# SAUSA300_1106 – Putative lipoprotein in Staphylococcus aureus [A0A0H2XF17]

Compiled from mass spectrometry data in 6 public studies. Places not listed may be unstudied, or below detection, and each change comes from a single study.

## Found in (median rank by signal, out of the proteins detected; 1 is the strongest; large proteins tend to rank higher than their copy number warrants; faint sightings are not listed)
* cultured cells; no. 910 of 1500 (3 studies, 680 to 950)

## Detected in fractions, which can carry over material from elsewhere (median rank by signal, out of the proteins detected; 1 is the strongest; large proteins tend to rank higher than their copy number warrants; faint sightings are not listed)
* cultured cells, culture medium; no. 370 of 1400 (1 study)

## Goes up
* Staphylococcus aureus USA300 JE2 transposon mutants grown overnight in Todd Hewitt broth | Stk1 (pknB) disruption vs control sdrE disruption | 2.4× (n=4)
* Staphylococcus aureus USA300 Lac (JE2) cells | 6 µM L15 (5 h) vs DMSO | 1.7× (n=4)
* secreted proteins from Staphylococcus aureus USA300 LAC cultures grown in TSB | 6 h vs 3 h of growth | 1.5× (n=4)
* Staphylococcus aureus USA300 JE2 cultures in BHI broth | cefazolin (16 µg/mL) vs untreated | 2× (n=3)
* Staphylococcus aureus JE2 (MRSA) cultures grown on agar | growth in milk vs growth on BHI | 2600× (n=5)
* Staphylococcus aureus JE2 (MRSA) cultures grown on agar | growth in milk vs growth on bovine serum | 12000× (n=5)

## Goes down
* secreted proteins from Staphylococcus aureus USA300 LAC cultures grown in TSB | 16 h vs 3 h of growth | 1.7× (n=4)
* Staphylococcus aureus JE2 (MRSA) cultures grown on agar | growth on bovine serum vs growth on BHI | 4.2× (n=5)